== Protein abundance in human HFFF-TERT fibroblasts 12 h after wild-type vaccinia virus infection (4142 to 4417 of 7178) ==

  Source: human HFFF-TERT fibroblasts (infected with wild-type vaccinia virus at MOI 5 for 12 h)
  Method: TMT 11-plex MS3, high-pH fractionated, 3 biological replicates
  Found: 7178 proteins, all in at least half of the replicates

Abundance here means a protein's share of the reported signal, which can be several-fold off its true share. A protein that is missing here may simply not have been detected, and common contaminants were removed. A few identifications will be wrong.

rank	gene	name	organism	amount (ppm)
4142	HS2ST1	Heparan sulfate 2-O-sulfotransferase 1	Homo sapiens	45
4143	S100A16	Protein S100-A16	Homo sapiens	45
4144	IDH3G	Isocitrate dehydrogenase [NAD] subunit gamma, mitochondrial	Homo sapiens	45
4145	ITGB1BP2	Integrin beta-1-binding protein 2	Homo sapiens	45
4146	GTF2H1	General transcription factor IIH subunit 1	Homo sapiens	45
4147	SRSF8	Serine/arginine-rich splicing factor 8	Homo sapiens	45
4148	GPD1L	Glycerol-3-phosphate dehydrogenase 1-like protein	Homo sapiens	45
4149	RRP15	RRP15-like protein	Homo sapiens	45
4150	CEP290	Centrosomal protein of 290 kDa	Homo sapiens	45
4151	PRKCE	Protein kinase C epsilon type	Homo sapiens	45
4152	SUOX	Sulfite oxidase, mitochondrial	Homo sapiens	45
4153	ZNF687	Zinc finger protein 687	Homo sapiens	45
4154	DYNLRB1	Dynein light chain roadblock-type 1	Homo sapiens	45
4155	MAPK7	Mitogen-activated protein kinase 7	Homo sapiens	45
4156	BIN3	Bridging integrator 3	Homo sapiens	45
4157	ARHGAP23	Rho GTPase-activating protein 23	Homo sapiens	45
4158	ARHGAP31	Rho GTPase-activating protein 31	Homo sapiens	45
4159	IVNS1ABP	Influenza virus NS1A-binding protein	Homo sapiens	45
4160	UBP1	Upstream-binding protein 1	Homo sapiens	45
4161	MAB21L1	Putative nucleotidyltransferase MAB21L1	Homo sapiens	45
4162	STAMBPL1	AMSH-like protease	Homo sapiens	45
4163	ZBTB21	Zinc finger and BTB domain-containing protein 21	Homo sapiens	45
4164	RAB24	Ras-related protein Rab-24	Homo sapiens	45
4165	ENOPH1	Enolase-phosphatase E1	Homo sapiens	45
4166	MPHOSPH6	M-phase phosphoprotein 6	Homo sapiens	45
4167	SRPK1	SRSF protein kinase 1	Homo sapiens	45
4168	RUFY3	Protein RUFY3	Homo sapiens	45
4169	FOSL2	Fos-related antigen 2	Homo sapiens	45
4170	PAG1	Phosphoprotein associated with glycosphingolipid-enriched microdomains 1	Homo sapiens	45
4171	DNAJB2	DnaJ homolog subfamily B member 2	Homo sapiens	45
4172	ANKRD50	Ankyrin repeat domain-containing protein 50	Homo sapiens	45
4173	UHRF2	E3 ubiquitin-protein ligase UHRF2	Homo sapiens	45
4174	PCCA	Propionyl-CoA carboxylase alpha chain, mitochondrial	Homo sapiens	45
4175	GATD1	Glutamine amidotransferase-like class 1 domain-containing protein 1	Homo sapiens	45
4176	SECISBP2L	Selenocysteine insertion sequence-binding protein 2-like	Homo sapiens	45
4177	NDUFS4	NADH dehydrogenase [ubiquinone] iron-sulfur protein 4, mitochondrial	Homo sapiens	45
4178	CD99L2	CD99 antigen-like protein 2	Homo sapiens	45
4179	DLC1	Rho GTPase-activating protein 7	Homo sapiens	45
4180	BSDC1	BSD domain-containing protein 1	Homo sapiens	45
4181	GPR176	G-protein coupled receptor 176	Homo sapiens	45
4182	GTF3C3	General transcription factor 3C polypeptide 3	Homo sapiens	45
4183	AGRN	Agrin	Homo sapiens	45
4184	SHTN1	Shootin-1	Homo sapiens	45
4185	OPG134	Intermediate transcription factor 3 small subunit	Vaccinia virus	45
4186	MTIF3	Translation initiation factor IF-3, mitochondrial	Homo sapiens	45
4187	CEBPB	CCAAT/enhancer-binding protein beta	Homo sapiens	45
4188	TCEAL1	Transcription elongation factor A protein-like 1	Homo sapiens	45
4189	TRIM5	Tripartite motif-containing protein 5	Homo sapiens	45
4190	TUT4	Terminal uridylyltransferase 4	Homo sapiens	45
4191	CSTF2	Cleavage stimulation factor subunit 2	Homo sapiens	45
4192	DGUOK	Deoxyguanosine kinase, mitochondrial	Homo sapiens	45
4193	NDE1	Nuclear distribution protein nudE homolog 1	Homo sapiens	45
4194	ARHGEF10L	Rho guanine nucleotide exchange factor 10-like protein	Homo sapiens	45
4195	SSNA1	Microtubule nucleation factor SSNA1	Homo sapiens	45
4196	FGD1	FYVE, RhoGEF and PH domain-containing protein 1	Homo sapiens	45
4197	NDUFS7	NADH dehydrogenase [ubiquinone] iron-sulfur protein 7, mitochondrial	Homo sapiens	44
4198	RGS3	Regulator of G-protein signaling 3	Homo sapiens	44
4199	PRKCI	Protein kinase C iota type	Homo sapiens	44
4200	CAMKK2	Calcium/calmodulin-dependent protein kinase kinase 2	Homo sapiens	44
4201	MACROD1	ADP-ribose glycohydrolase MACROD1	Homo sapiens	44
4202	RMND1	Required for meiotic nuclear division protein 1 homolog	Homo sapiens	44
4203	GPC1	Glypican-1	Homo sapiens	44
4204	GLE1	mRNA export factor GLE1	Homo sapiens	44
4205	MEF2D	Myocyte-specific enhancer factor 2D	Homo sapiens	44
4206	DMD	Dystrophin	Homo sapiens	44
4207	CROT	Peroxisomal carnitine O-octanoyltransferase	Homo sapiens	44
4208	SLC27A1	Long-chain fatty acid transport protein 1	Homo sapiens	44
4209	MRPL1	Large ribosomal subunit protein uL1m	Homo sapiens	44
4210	HIF1A	Hypoxia-inducible factor 1-alpha	Homo sapiens	44
4211	PRMT3	Protein arginine N-methyltransferase 3	Homo sapiens	44
4212	GNB1L	Guanine nucleotide-binding protein subunit beta-like protein 1	Homo sapiens	44
4213	MAPKAPK2	MAP kinase-activated protein kinase 2	Homo sapiens	44
4214	RPF1	Ribosome production factor 1	Homo sapiens	44
4215	DNAH6	Dynein axonemal heavy chain 6	Homo sapiens	44
4216	AFG2B	ATPase family gene 2 protein homolog B	Homo sapiens	44
4217	OCC1	Overexpressed in colon carcinoma 1 protein	Homo sapiens	44
4218	MRTFB	Myocardin-related transcription factor B	Homo sapiens	44
4219	SP140L	Nuclear body protein SP140-like protein	Homo sapiens	44
4220	MSI2	RNA-binding protein Musashi homolog 2	Homo sapiens	44
4221	HLA-C	HLA class I histocompatibility antigen, C alpha chain	Homo sapiens	44
4222	TRADD	Tumor necrosis factor receptor type 1-associated DEATH domain protein	Homo sapiens	44
4223	ACADS	Short-chain specific acyl-CoA dehydrogenase, mitochondrial	Homo sapiens	44
4224	ARMC9	LisH domain-containing protein ARMC9	Homo sapiens	44
4225	PEAR1	Platelet endothelial aggregation receptor 1	Homo sapiens	44
4226	AFTPH	Aftiphilin	Homo sapiens	44
4227	ALAD	Delta-aminolevulinic acid dehydratase	Homo sapiens	44
4228	METTL26	Methyltransferase-like 26	Homo sapiens	44
4229	AP3M1	AP-3 complex subunit mu-1	Homo sapiens	44
4230	GPNMB	Transmembrane glycoprotein NMB	Homo sapiens	44
4231	ZNF318	Zinc finger protein 318	Homo sapiens	44
4232	PHC2	Polyhomeotic-like protein 2	Homo sapiens	44
4233	CCNYL1	Cyclin-Y-like protein 1	Homo sapiens	44
4234	POLR3D	DNA-directed RNA polymerase III subunit RPC4	Homo sapiens	44
4235	MLKL	Mixed lineage kinase domain-like protein	Homo sapiens	44
4236	MSRA	Mitochondrial peptide methionine sulfoxide reductase	Homo sapiens	44
4237	RANBP6	Ran-binding protein 6	Homo sapiens	44
4238	NAB2	NGFI-A-binding protein 2	Homo sapiens	44
4239	FASTKD2	FAST kinase domain-containing protein 2, mitochondrial	Homo sapiens	44
4240	TOR4A	Torsin-4A	Homo sapiens	44
4241	TFIP11	Tuftelin-interacting protein 11	Homo sapiens	44
4242	CDK6	Cyclin-dependent kinase 6	Homo sapiens	43
4243	NGLY1	Peptide-N(4)-(N-acetyl-beta-glucosaminyl)asparagine amidase	Homo sapiens	43
4244	NDUFS6	NADH dehydrogenase [ubiquinone] iron-sulfur protein 6, mitochondrial	Homo sapiens	43
4245	POLA1	DNA polymerase alpha catalytic subunit	Homo sapiens	43
4246	SAP130	Histone deacetylase complex subunit SAP130	Homo sapiens	43
4247	TMA16	Translation machinery-associated protein 16	Homo sapiens	43
4248	TRMT13	tRNA:m(4)X modification enzyme TRM13 homolog	Homo sapiens	43
4249	NVL	Nuclear valosin-containing protein-like	Homo sapiens	43
4250	MTSS2	Protein MTSS 2	Homo sapiens	43
4251	PTPRG	Receptor-type tyrosine-protein phosphatase gamma	Homo sapiens	43
4252	NOP9	Nucleolar protein 9	Homo sapiens	43
4253	NBEA	Neurobeachin	Homo sapiens	43
4254	TXNDC9	Thioredoxin domain-containing protein 9	Homo sapiens	43
4255	EMC4	ER membrane protein complex subunit 4	Homo sapiens	43
4256	PLD3	5'-3' exonuclease PLD3	Homo sapiens	43
4257	POLR1C	DNA-directed RNA polymerases I and III subunit RPAC1	Homo sapiens	43
4258	MRPS26	Small ribosomal subunit protein mS26	Homo sapiens	43
4259	SPRYD7	SPRY domain-containing protein 7	Homo sapiens	43
4260	PLAUR	Urokinase plasminogen activator surface receptor	Homo sapiens	43
4261	WDR74	WD repeat-containing protein 74	Homo sapiens	43
4262	BECN1	Beclin-1	Homo sapiens	43
4263	GALNT5	Polypeptide N-acetylgalactosaminyltransferase 5	Homo sapiens	43
4264	CDC26	Anaphase-promoting complex subunit CDC26	Homo sapiens	43
4265	MRPL4	Large ribosomal subunit protein uL4m	Homo sapiens	43
4266	DCUN1D3	DCN1-like protein 3	Homo sapiens	43
4267	NOL7	U3 small nucleolar RNA-associated protein NOL7	Homo sapiens	43
4268	SPG21	Maspardin	Homo sapiens	43
4269	TBC1D24	TBC1 domain family member 24	Homo sapiens	43
4270	PTRHD1	Putative peptidyl-tRNA hydrolase PTRHD1	Homo sapiens	43
4271	FKBP5	Peptidyl-prolyl cis-trans isomerase FKBP5	Homo sapiens	43
4272	EYA3	Protein phosphatase EYA3	Homo sapiens	43
4273	NCKAP5L	Nck-associated protein 5-like	Homo sapiens	43
4274	CHST3	Carbohydrate sulfotransferase 3	Homo sapiens	43
4275	KIF20A	Kinesin-like protein KIF20A	Homo sapiens	43
4276	EIF4ENIF1	Eukaryotic translation initiation factor 4E transporter	Homo sapiens	43
4277	TPD52L1	Tumor protein D53	Homo sapiens	43
4278	ESS2	Splicing factor ESS-2 homolog	Homo sapiens	43
4279	TIMM21	Mitochondrial import inner membrane translocase subunit Tim21	Homo sapiens	43
4280	HYCC1	Hyccin	Homo sapiens	43
4281	TMEM131	Transmembrane protein 131	Homo sapiens	43
4282	HDHD5	Haloacid dehalogenase-like hydrolase domain-containing 5	Homo sapiens	43
4283	FUT11	GDP-fucose protein O-fucosyltransferase 4	Homo sapiens	43
4284	TRMU	Mitochondrial tRNA-specific 2-thiouridylase 1	Homo sapiens	43
4285	RPL7L1	Ribosomal protein uL30-like	Homo sapiens	43
4286	CLASRP	CLK4-associating serine/arginine rich protein	Homo sapiens	43
4287	STXBP4	Syntaxin-binding protein 4	Homo sapiens	43
4288	MTX3	Metaxin-3	Homo sapiens	43
4289	UBQLN2	Ubiquilin-2	Homo sapiens	43
4290	EXTL3	Exostosin-like 3	Homo sapiens	42
4291	RING1	E3 ubiquitin-protein ligase RING1	Homo sapiens	42
4292	GAR1	H/ACA ribonucleoprotein complex subunit 1	Homo sapiens	42
4293	VACWR026	Kelch repeat protein C2	Vaccinia virus	42
4294	LSM12	Protein LSM12	Homo sapiens	42
4295	ACAD11	Acyl-CoA dehydrogenase family member 11	Homo sapiens	42
4296	IRS1	Insulin receptor substrate 1	Homo sapiens	42
4297	WDR18	WD repeat-containing protein 18	Homo sapiens	42
4298	PAFAH1B3	Platelet-activating factor acetylhydrolase IB subunit alpha1	Homo sapiens	42
4299	PTEN	Phosphatidylinositol 3,4,5-trisphosphate 3-phosphatase and dual-specificity protein phosphatase PTEN	Homo sapiens	42
4300	NR2C2	Nuclear receptor subfamily 2 group C member 2	Homo sapiens	42
4301	ODR4	Protein odr-4 homolog	Homo sapiens	42
4302	GOLM2	Protein GOLM2	Homo sapiens	42
4303	FKBP11	Peptidyl-prolyl cis-trans isomerase FKBP11	Homo sapiens	42
4304	TERF2	Telomeric repeat-binding factor 2	Homo sapiens	42
4305	PSMF1	Proteasome inhibitor PI31 subunit	Homo sapiens	42
4306	PRIM1	DNA primase small subunit	Homo sapiens	42
4307	FAM76B	Protein FAM76B	Homo sapiens	42
4308	BRPF1	Peregrin	Homo sapiens	42
4309	POLR1F	DNA-directed RNA polymerase I subunit RPA43	Homo sapiens	42
4310	GEMIN2	Gem-associated protein 2	Homo sapiens	42
4311	ZNF148	Zinc finger protein 148	Homo sapiens	42
4312	GRK2	Beta-adrenergic receptor kinase 1	Homo sapiens	42
4313	UBE2J1	Ubiquitin-conjugating enzyme E2 J1	Homo sapiens	42
4314	CXCL12	Stromal cell-derived factor 1	Homo sapiens	42
4315	ARMC1	Armadillo repeat-containing protein 1	Homo sapiens	42
4316	BID	BH3-interacting domain death agonist	Homo sapiens	42
4317	PTP4A1	Protein tyrosine phosphatase type IVA 1	Homo sapiens	42
4318	CDK5RAP2	CDK5 regulatory subunit-associated protein 2	Homo sapiens	42
4319	CAMK2B	Calcium/calmodulin-dependent protein kinase type II subunit beta	Homo sapiens	42
4320	B4GALT4	Beta-1,4-galactosyltransferase 4	Homo sapiens	42
4321	ARHGEF6	Rho guanine nucleotide exchange factor 6	Homo sapiens	42
4322	SERF2	Small EDRK-rich factor 2	Homo sapiens	42
4323	RNASET2	Ribonuclease T2	Homo sapiens	42
4324	ANKRD54	Ankyrin repeat domain-containing protein 54	Homo sapiens	42
4325	ANKRD27	Ankyrin repeat domain-containing protein 27	Homo sapiens	42
4326	MPHOSPH8	M-phase phosphoprotein 8	Homo sapiens	42
4327	EP300	Histone acetyltransferase p300	Homo sapiens	42
4328	SCFD2	Sec1 family domain-containing protein 2	Homo sapiens	42
4329	VPS25	Vacuolar protein-sorting-associated protein 25	Homo sapiens	42
4330	NAA30	N-alpha-acetyltransferase 30	Homo sapiens	42
4331	STARD7	StAR-related lipid transfer protein 7, mitochondrial	Homo sapiens	41
4332	MRPL2	Large ribosomal subunit protein uL2m	Homo sapiens	41
4333	HIRA	Protein HIRA	Homo sapiens	41
4334	FLT1	Vascular endothelial growth factor receptor 1	Homo sapiens	41
4335	GAS6	Growth arrest-specific protein 6	Homo sapiens	41
4336	AP1S2	AP-1 complex subunit sigma-2	Homo sapiens	41
4337	NME7	Nucleoside diphosphate kinase homolog 7	Homo sapiens	41
4338	KIFAP3	Kinesin-associated protein 3	Homo sapiens	41
4339	CDK5	Cyclin-dependent kinase 5	Homo sapiens	41
4340	RANBP9	Ran-binding protein 9	Homo sapiens	41
4341	TRMT2A	tRNA (uracil-5-)-methyltransferase homolog A	Homo sapiens	41
4342	EXOSC3	Exosome complex component RRP40	Homo sapiens	41
4343	PCIF1	mRNA (2'-O-methyladenosine-N(6)-)-methyltransferase	Homo sapiens	41
4344	TSC22D2	TSC22 domain family protein 2	Homo sapiens	41
4345	MGLL	Monoglyceride lipase	Homo sapiens	41
4346	UBE2C	Ubiquitin-conjugating enzyme E2 C	Homo sapiens	41
4347	OSBPL6	Oxysterol-binding protein-related protein 6	Homo sapiens	41
4348	SIL1	Nucleotide exchange factor SIL1	Homo sapiens	41
4349	SDSL	Serine dehydratase-like	Homo sapiens	41
4350	PLXNA3	Plexin-A3	Homo sapiens	41
4351	TFB1M	Dimethyladenosine transferase 1, mitochondrial	Homo sapiens	41
4352	WIPF2	WAS/WASL-interacting protein family member 2	Homo sapiens	41
4353	INTS11	Integrator complex subunit 11	Homo sapiens	41
4354	WIPI1	WD repeat domain phosphoinositide-interacting protein 1	Homo sapiens	41
4355	PRCC	Proline-rich protein PRCC	Homo sapiens	41
4356	CD276	CD276 antigen	Homo sapiens	41
4357	VACWR173	Protein A47	Vaccinia virus	41
4358	HIF1AN	Hypoxia-inducible factor 1-alpha inhibitor	Homo sapiens	41
4359	WRN	Bifunctional 3'-5' exonuclease/ATP-dependent helicase WRN	Homo sapiens	41
4360	CUSTOS	Protein CUSTOS	Homo sapiens	41
4361	ZDHHC13	Palmitoyltransferase ZDHHC13	Homo sapiens	41
4362	UBL4A	Ubiquitin-like protein 4A	Homo sapiens	41
4363	STK25	Serine/threonine-protein kinase 25	Homo sapiens	41
4364	TP53RK	EKC/KEOPS complex subunit TP53RK	Homo sapiens	41
4365	MAT2B	Methionine adenosyltransferase 2 subunit beta	Homo sapiens	41
4366	ERBB2	Receptor tyrosine-protein kinase erbB-2	Homo sapiens	41
4367	MRPL22	Large ribosomal subunit protein uL22m	Homo sapiens	41
4368	DIP2A	Disco-interacting protein 2 homolog A	Homo sapiens	41
4369	NELFCD	Negative elongation factor C/D	Homo sapiens	41
4370	WDR6	tRNA (34-2'-O)-methyltransferase regulator WDR6	Homo sapiens	41
4371	WDR4	tRNA (guanine-N(7)-)-methyltransferase non-catalytic subunit WDR4	Homo sapiens	41
4372	RND3	Rho-related GTP-binding protein RhoE	Homo sapiens	41
4373	IFT80	Intraflagellar transport protein 80 homolog	Homo sapiens	41
4374	REEP4	Receptor expression-enhancing protein 4	Homo sapiens	41
4375	ZHX2	Zinc fingers and homeoboxes protein 2	Homo sapiens	41
4376	RALGAPA1	Ral GTPase-activating protein subunit alpha-1	Homo sapiens	41
4377	TRAPPC12	Trafficking protein particle complex subunit 12	Homo sapiens	41
4378	MKRN2	E3 ubiquitin-protein ligase makorin-2	Homo sapiens	41
4379	DNAJA3	DnaJ homolog subfamily A member 3, mitochondrial	Homo sapiens	41
4380	XPR1	Solute carrier family 53 member 1	Homo sapiens	41
4381	PMVK	Phosphomevalonate kinase	Homo sapiens	41
4382	KRAS	GTPase KRas	Homo sapiens	41
4383	GALNT7	N-acetylgalactosaminyltransferase 7	Homo sapiens	41
4384	PTPRM	Receptor-type tyrosine-protein phosphatase mu	Homo sapiens	41
4385	DHX37	Probable ATP-dependent RNA helicase DHX37	Homo sapiens	40
4386	CBL	E3 ubiquitin-protein ligase CBL	Homo sapiens	40
4387	LZTS2	Leucine zipper putative tumor suppressor 2	Homo sapiens	40
4388	FIG4	Polyphosphoinositide phosphatase	Homo sapiens	40
4389	ALG13	UDP-N-acetylglucosamine transferase subunit ALG13	Homo sapiens	40
4390	MRPS28	Small ribosomal subunit protein bS1m	Homo sapiens	40
4391	SRR	Serine racemase	Homo sapiens	40
4392	C5orf24	UPF0461 protein C5orf24	Homo sapiens	40
4393	GNE	Bifunctional UDP-N-acetylglucosamine 2-epimerase/N-acetylmannosamine kinase	Homo sapiens	40
4394	UNC119B	Protein unc-119 homolog B	Homo sapiens	40
4395	PHF2	Lysine-specific demethylase PHF2	Homo sapiens	40
4396	CLPTM1L	Lipid scramblase CLPTM1L	Homo sapiens	40
4397	REXO4	RNA exonuclease 4	Homo sapiens	40
4398	GRWD1	Glutamate-rich WD repeat-containing protein 1	Homo sapiens	40
4399	ATP6V1G1	V-type proton ATPase subunit G 1	Homo sapiens	40
4400	CD58	Lymphocyte function-associated antigen 3	Homo sapiens	40
4401	TAX1BP3	Tax1-binding protein 3	Homo sapiens	40
4402	RPS19BP1	Active regulator of SIRT1	Homo sapiens	40
4403	IMP4	U3 small nucleolar ribonucleoprotein protein IMP4	Homo sapiens	40
4404	ATP9A	Probable phospholipid-transporting ATPase IIA	Homo sapiens	40
4405	ATRN	Attractin	Homo sapiens	40
4406	SNF8	Vacuolar-sorting protein SNF8	Homo sapiens	40
4407	ALG9	Alpha-1,2-mannosyltransferase ALG9	Homo sapiens	40
4408	COMMD2	COMM domain-containing protein 2	Homo sapiens	40
4409	SLC20A2	Sodium-dependent phosphate transporter 2	Homo sapiens	40
4410	RPP30	Ribonuclease P protein subunit p30	Homo sapiens	40
4411	GLIPR2	Golgi-associated plant pathogenesis-related protein 1	Homo sapiens	40
4412	TCAF1	TRPM8 channel-associated factor 1	Homo sapiens	40
4413	SSR3	Translocon-associated protein subunit gamma	Homo sapiens	40
4414	TUBG2	Tubulin gamma-2 chain	Homo sapiens	40
4415	ELMOD2	ELMO domain-containing protein 2	Homo sapiens	40
4416	TGFB2	Transforming growth factor beta-2 proprotein	Homo sapiens	40
4417	IFIT1	Antiviral innate immune response effector IFIT1	Homo sapiens	40